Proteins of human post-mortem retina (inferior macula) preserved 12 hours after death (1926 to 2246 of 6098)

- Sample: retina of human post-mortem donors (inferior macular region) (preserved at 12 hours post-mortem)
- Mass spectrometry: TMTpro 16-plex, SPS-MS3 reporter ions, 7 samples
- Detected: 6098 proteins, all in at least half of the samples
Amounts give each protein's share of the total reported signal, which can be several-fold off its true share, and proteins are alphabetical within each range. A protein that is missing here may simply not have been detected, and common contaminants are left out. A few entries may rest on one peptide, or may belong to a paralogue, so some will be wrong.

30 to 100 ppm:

| Symbol | Accession |
| --- | --- |
| ABHD11 | Q8NFV4 |
| ACACA | Q13085 |
| ACAD8 | Q9UKU7 |
| ACBD3 | Q9H3P7 |
| ACTR1B | P42025 |
| ACY1 | Q03154 |
| ADCY1 | Q08828 |
| ADK | P55263 |
| ADRM1 | Q16186 |
| ADSS2 | P30520 |
| AFG1L | Q8WV93 |
| AGO1 | Q9UL18 |
| AHCYL2 | Q96HN2 |
| AK3 | Q9UIJ7 |
| ALKBH5 | Q6P6C2 |
| ANKFY1 | Q9P2R3 |
| ANKS1A | Q92625 |
| ANXA3 | P12429 |
| AP3S2 | P59780 |
| ARL2BP | Q9Y2Y0 |
| ARPC4 | P59998 |
| ARVCF | O00192 |
| ASL | P04424 |
| ASMTL | O95671 |
| ATG4B | Q9Y4P1 |
| ATP8A1 | Q9Y2Q0 |
| ATP8A2 | Q9NTI2 |
| ATPAF1 | Q5TC12 |
| ATRX | P46100 |
| B3GAT3 | O94766 |
| BAG5 | Q9UL15 |
| BBS1 | Q8NFJ9 |
| BBS5 | Q8N3I7 |
| BCKDHB | P21953 |
| BDH1 | Q02338 |
| BPHL | Q86WA6 |
| BRI3BP | Q8WY22 |
| BROX | Q5VW32 |
| BTF3L4 | Q96K17 |
| C2CD5 | Q86YS7 |
| CAB39 | Q9Y376 |
| CALD1 | Q05682 |
| CAMSAP1 | Q5T5Y3 |
| CAP2 | P40123 |
| CAPN5 | O15484 |
| CASK | O14936 |
| CASKIN1 | Q8WXD9 |
| CAST | P20810 |
| CASZ1 | Q86V15 |
| CAVIN1 | Q6NZI2 |
| CC2D1A | Q6P1N0 |
| CCDC47 | Q96A33 |
| CCS | O14618 |
| CD81 | P60033 |
| CDK11B | P21127 |
| CDKN1B | P46527 |
| CENPV | Q7Z7K6 |
| CFDP1 | Q9UEE9 |
| CHMP2A | O43633 |
| CHMP4B | Q9H444 |
| CLINT1 | Q14677 |
| CLSTN1 | O94985 |
| CMTR1 | Q8N1G2 |
| CNPY2 | Q9Y2B0 |
| COASY | Q13057 |
| COPE | O14579 |
| CORO1C | Q9ULV4 |
| COX6A1 | P12074 |
| CPLX4 | Q7Z7G2 |
| CPT1A | P50416 |
| CRKL | P46109 |
| CSTF3 | Q12996 |
| CTPS2 | Q9NRF8 |
| CUL2 | Q13617 |
| CYFIP1 | Q7L576 |
| CYGB | Q8WWM9 |
| CYP27A1 | Q02318 |
| DARS2 | Q6PI48 |
| DBNL | Q9UJU6 |
| DBT | P11182 |
| DCAF1 | Q9Y4B6 |
| DCAKD | Q8WVC6 |
| DCTN3 | O75935 |
| DCTN4 | Q9UJW0 |
| DCUN1D1 | Q96GG9 |
| DDX3X | O00571 |
| DENR | O43583 |
| DERA | Q9Y315 |
| DLG2 | Q15700 |
| DMTN | Q08495 |
| DNAJC13 | O75165 |
| DNM2 | P50570 |
| DNPH1 | O43598 |
| DPM1 | O60762 |
| DPP9 | Q86TI2 |
| DYNLL2 | Q96FJ2 |
| DYNLRB1 | Q9NP97 |
| ECI2 | O75521 |
| EDF1 | O60869 |
| EEFSEC | P57772 |
| EHD1 | Q9H4M9 |
| EHD2 | Q9NZN4 |
| EHD3 | Q9NZN3 |
| EIF4B | P23588 |
| ENGASE | Q8NFI3 |
| EPDR1 | Q9UM22 |
| EXOC1 | Q9NV70 |
| EXOC2 | Q96KP1 |
| EXOC3 | O60645 |
| EXOC7 | Q9UPT5 |
| FAF2 | Q96CS3 |
| FAM98A | Q8NCA5 |
| FCSK | Q8N0W3 |
| FHIT | P49789 |
| FIBP | O43427 |
| FITM2 | Q8N6M3 |
| FKBP5 | Q13451 |
| FLOT2 | Q14254 |
| FSD1L | Q9BXM9 |
| FUNDC2 | Q9BWH2 |
| FXR2 | P51116 |
| GAK | O14976 |
| GALNT2 | Q10471 |
| GCSH | P23434 |
| GDPD1 | Q8N9F7 |
| GET4 | Q7L5D6 |
| GMPR2 | Q9P2T1 |
| GNAI1 | P63096 |
| GRK7 | Q8WTQ7 |
| GSTK1 | Q9Y2Q3 |
| GTF2F2 | P13984 |
| GTF3C1 | Q12789 |
| GUCY1A1 | Q02108 |
| HBG2 | P69892 |
| HGS | O14964 |
| HNMT | P50135 |
| HRAS | P01112 |
| HSDL2 | Q6YN16 |
| HSPA13 | P48723 |
| HTRA2 | O43464 |
| IGHG1 | P01857 |
| IGLL5 | B9A064 |
| ILK | Q13418 |
| ISCA1 | Q9BUE6 |
| ISOC2 | Q96AB3 |
| KCNB1 | Q14721 |
| KDM3B | Q7LBC6 |
| KIF3A | Q9Y496 |
| KIF5C | O60282 |
| KPNA4 | O00629 |
| KSR1 | Q8IVT5 |
| LAMP1 | P11279 |
| LARS2 | Q15031 |
| LHPP | Q9H008 |
| LPCAT2 | Q7L5N7 |
| LPGAT1 | Q92604 |
| LSM14A | Q8ND56 |
| LSM7 | Q9UK45 |
| LUC7L3 | O95232 |
| LZIC | Q8WZA0 |
| MAB21L1 | Q13394 |
| MACROH2A2 | Q9P0M6 |
| MANF | P55145 |
| MAP2K4 | P45985 |
| MAPK8IP3 | Q9UPT6 |
| MARCKS | P29966 |
| MCTS1 | Q9ULC4 |
| MICOS10 | Q5TGZ0 |
| MID1 | O15344 |
| MLEC | Q14165 |
| MPC1 | Q9Y5U8 |
| MPST | P25325 |
| MPV17 | P39210 |
| MRPS5 | P82675 |
| MT-ND2 | P03891 |
| MTA1 | Q13330 |
| MTCL3 | Q5TF21 |
| MTX1 | Q13505 |
| MYH11 | P35749 |
| MYO18A | Q92614 |
| NAA15 | Q9BXJ9 |
| NAA25 | Q14CX7 |
| NAA50 | Q9GZZ1 |
| NASP | P49321 |
| NBAS | A2RRP1 |
| NDUFB11 | Q9NX14 |
| NFU1 | Q9UMS0 |
| NGFR | P08138 |
| NID2 | Q14112 |
| NOP9 | Q86U38 |
| NOVA2 | Q9UNW9 |
| NPC2 | P61916 |
| NR2E3 | Q9Y5X4 |
| NRBP1 | Q9UHY1 |
| NRDC | O43847 |
| NRXN3 | Q9Y4C0 |
| NT5C3A | Q9H0P0 |
| NUDT16L1 | Q9BRJ7 |
| NUDT2 | P50583 |
| NUDT3 | O95989 |
| NUP160 | Q12769 |
| NUP210 | Q8TEM1 |
| NUP214 | P35658 |
| ODR4 | Q5SWX8 |
| OGA | O60502 |
| OGT | O15294 |
| OPN1SW | P03999 |
| OSCP1 | Q8WVF1 |
| OSGEP | Q9NPF4 |
| OTUD7B | Q6GQQ9 |
| PABPN1 | Q86U42 |
| PAPOLA | P51003 |
| PBDC1 | Q9BVG4 |
| PCIF1 | Q9H4Z3 |
| PCK2 | Q16822 |
| PCNP | Q8WW12 |
| PDCD4 | Q53EL6 |
| PEPD | P12955 |
| PFAS | O15067 |
| PGAM2 | P15259 |
| PGAM5 | Q96HS1 |
| PGM5 | Q15124 |
| PIP4K2B | P78356 |
| PITPNB | P48739 |
| PLCD1 | P51178 |
| PLEKHB1 | Q9UF11 |
| PLGRKT | Q9HBL7 |
| PLPBP | O94903 |
| PODXL | O00592 |
| PON2 | Q15165 |
| PPIG | Q13427 |
| PPIL3 | Q9H2H8 |
| PPIL4 | Q8WUA2 |
| PPM1E | Q8WY54 |
| PPM1G | O15355 |
| PPM1H | Q9ULR3 |
| PPP2R2A | P63151 |
| PPP2R5E | Q16537 |
| PPP6R3 | Q5H9R7 |
| PRCC | Q92733 |
| PRKACB | P22694 |
| PRKCB | P05771 |
| PRKG1 | Q13976 |
| PRPF40A | O75400 |
| PTRHD1 | Q6GMV3 |
| RAB24 | Q969Q5 |
| RAB4B | P61018 |
| RAD23A | P54725 |
| RAE1 | P78406 |
| RANBP6 | O60518 |
| RANGAP1 | P46060 |
| RBMXL1 | Q96E39 |
| RER1 | O15258 |
| RNF40 | O75150 |
| RPA2 | P15927 |
| RPL34 | P49207 |
| RPS21 | P63220 |
| RPS24 | P62847 |
| RPS27L | Q71UM5 |
| RUSF1 | Q96GQ5 |
| S100A9 | P06702 |
| SAFB2 | Q14151 |
| SAMHD1 | Q9Y3Z3 |
| SCAMP5 | Q8TAC9 |
| SCD5 | Q86SK9 |
| SERPING1 | P05155 |
| SGIP1 | Q9BQI5 |
| SH3BGRL2 | Q9UJC5 |
| SH3BGRL3 | Q9H299 |
| SH3GLB1 | Q9Y371 |
| SLC15A2 | Q16348 |
| SLC16A3 | O15427 |
| SLC25A1 | P53007 |
| SLC30A9 | Q6PML9 |
| SMNDC1 | O75940 |
| SNRPD1 | P62314 |
| SNU13 | P55769 |
| SNX1 | Q13596 |
| SORD | Q00796 |
| SPAG9 | O60271 |
| SPON1 | Q9HCB6 |
| SRSF2 | Q01130 |
| STK39 | Q9UEW8 |
| STT3A | P46977 |
| STX7 | O15400 |
| STXBP3 | O00186 |
| SYN2 | Q92777 |
| SYNE3 | Q6ZMZ3 |
| TAF15 | Q92804 |
| TERF2 | Q15554 |
| TFRC | P02786 |
| TINAGL1 | Q9GZM7 |
| TMED5 | Q9Y3A6 |
| TMEM205 | Q6UW68 |
| TNC | P24821 |
| TOLLIP | Q9H0E2 |
| TP53BP1 | Q12888 |
| TRAPPC10 | P48553 |
| TRAPPC3 | O43617 |
| TRAPPC9 | Q96Q05 |
| TRIM25 | Q14258 |
| TTC19 | Q6DKK2 |
| TTC8 | Q8TAM2 |
| TUBGCP2 | Q9BSJ2 |
| U2SURP | O15042 |
| UBA5 | Q9GZZ9 |
| UBAP2L | Q14157 |
| UBE2V2 | Q15819 |
| UBE3A | Q05086 |
| UBQLN2 | Q9UHD9 |
| UFC1 | Q9Y3C8 |
| UFSP2 | Q9NUQ7 |
| VIRMA | Q69YN4 |
| VWA8 | A3KMH1 |
| WDR48 | Q8TAF3 |
| WDR82 | Q6UXN9 |
| WFS1 | O76024 |
| WRNIP1 | Q96S55 |
| XAB2 | Q9HCS7 |
| ZNF326 | Q5BKZ1 |
| ZRANB2 | O95218 |